**Myo15a (Unconventional myosin-XV) in Mus musculus [Q9QZZ4]**

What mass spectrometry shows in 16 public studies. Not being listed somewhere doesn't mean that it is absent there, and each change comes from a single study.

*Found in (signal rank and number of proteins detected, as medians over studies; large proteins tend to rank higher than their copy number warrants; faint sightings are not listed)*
- bone marrow monocytes — no. 96 of 4100 (1 study)
- bone marrow-derived dendritic cells — no. 140 of 2600 (1 study)
- bone marrow-derived dendritic cells (Mus musculus with Murine coronavirus) — no. 140 of 2600 (1 study)
- cortico-hippocampal neurons — no. 540 of 3800 (1 study)
- primary myoblasts — no. 2000 of 4100 (1 study)
- IMG microglial cells — no. 3100 of 8300 (1 study)
- frontal cortex — no. 2300 of 4200 (1 study)
- cortical GFP-negative cells — no. 2700 of 4700 (1 study)
- glomeruli — no. 4000 of 9700 (1 study)
- striatum — no. 3700 of 7800 (1 study)
- embryonic fibroblasts — no. 4700 of 7700 (1 study)

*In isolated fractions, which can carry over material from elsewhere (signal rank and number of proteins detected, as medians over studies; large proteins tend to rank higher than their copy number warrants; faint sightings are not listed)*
- bone marrow, membranes — no. 310 of 8500 (1 study)
- bone marrow, cytoplasm — no. 310 of 7300 (1 study)

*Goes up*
- anti-CD40 (40 h) vs naive, in B cells purified from lymph nodes of adult C57BL/6 mice: quantified only in CD40 (n=3)

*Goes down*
- 4 weeks vs 1 week of age, in brain of C57BL/6J mice: 1.7-fold (n=9)
- heterozygous Chchd10 mutant knock-in vs wild type, in heart tissue of mice: 2.1-fold (n=4)
- hepatocyte Tsc1 knockout with RagA GTP vs wild type, in livers of adult female mice after 24 h fasting: 1.4-fold (n=4)

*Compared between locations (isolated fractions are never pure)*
- GFP-positive interneurons vs GFP-negative cells, both sham, in Mus musculus: 2.6-fold higher (n=6)
- liver vs brain, in Mus musculus: 1.5-fold higher (n=2)